Title: XP_020944979.1 (aspartyl/asparaginyl beta-hydroxylase isoform X6) in Sus scrofa

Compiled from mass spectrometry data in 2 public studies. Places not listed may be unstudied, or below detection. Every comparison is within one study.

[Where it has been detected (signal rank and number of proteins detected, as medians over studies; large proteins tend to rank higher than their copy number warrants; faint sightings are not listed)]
triceps brachii muscle	no. 390 of 950 (1 study)
skeletal muscle	no. 730 of 2100 (1 study)
biceps femoris muscle	no. 560 of 910 (1 study)
heart	no. 1000 of 1700 (1 study)